**Tspan6 – Tetraspanin in Rattus norvegicus**

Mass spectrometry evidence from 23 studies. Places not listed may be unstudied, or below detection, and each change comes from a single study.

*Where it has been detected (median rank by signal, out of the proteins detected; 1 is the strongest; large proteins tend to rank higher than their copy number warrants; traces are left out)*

- cultured neuronal cells | #790 of 6300 (1 study)
- submandibular gland | #1000 of 4700 (1 study)
- neurointermediate lobe of pituitary | #1400 of 7400 (2 studies, 1100 to 1600)
- cardiac fibroblasts | #930 of 2800 (1 study)
- bone marrow mesenchymal stromal cells | #1500 of 7300 (1 study)
- PC12 cells | #1100 of 3600 (1 study)
- INS-1E cells | #2000 of 10000 (1 study)
- R28 cells | #1600 of 4200 (1 study)
- astrocytes | #1600 of 3700 (1 study)
- cardiomyocytes | #1700 of 3500 (2 studies, 1600 to 1900)
- heart primordium | #2700 of 7200 (1 study)
- primitive heart tube | #2900 of 7100 (1 study)
- INS-1 cells | #2600 of 4600 (1 study)
- cortical neurons | #2800 of 4700 (1 study)
- glomerulus | #3300 of 6200 (1 study)
- nucleus accumbens | #3500 of 5900 (2 studies, 2900 to 4100)
- hippocampus | #5600 of 8500 (2 studies, 5300 to 5900)

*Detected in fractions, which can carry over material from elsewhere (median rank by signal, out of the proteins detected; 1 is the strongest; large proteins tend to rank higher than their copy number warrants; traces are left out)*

- L6 myoblasts, membranes | #380 of 6200 (1 study)
- brain, synaptic vesicles | #840 of 3200 (1 study)
- INS-1E cells, membranes | #1600 of 9300 (1 study)

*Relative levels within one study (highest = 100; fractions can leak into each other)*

- fractions of INS-1E cells: membranes 100, whole 74, nucleus 18, cytoplasm 3

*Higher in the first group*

- Tbx18 transduction vs GFP transduction, in neonatal rat ventricular myocytes in culture: 2.4-fold (n=5)

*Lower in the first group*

- 1 day of differentiation vs undifferentiated myoblasts, in membrane-enriched fraction of rat L6 myoblast cell line differentiated into myotubes: 1.5-fold (n=3)
- 3 days of differentiation vs undifferentiated myoblasts, in membrane-enriched fraction of rat L6 myoblast cell line differentiated into myotubes: 2.3-fold (n=3)
- 7-day myotubes vs undifferentiated myoblasts, in membrane-enriched fraction of rat L6 myoblast cell line differentiated into myotubes: 2.4-fold (n=3)

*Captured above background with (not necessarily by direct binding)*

- UV crosslinking vs no UV, after pacSph labelling, in streptavidin pull-downs of pacSph-labelled sphingolipid-protein complexes from Sgpl1-knockout rat Ins1E cells: 7-fold (n=4, technical repeats)

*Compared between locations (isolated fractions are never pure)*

- cardiac fibroblasts vs cardiomyocytes, in Rattus norvegicus: 2-fold higher (n=3)
- cytoplasm vs total lysate, in Rattus norvegicus INS-1E cells: 29-fold lower (n=3)
- nucleus vs total lysate, in Rattus norvegicus INS-1E cells: 4-fold lower (n=3)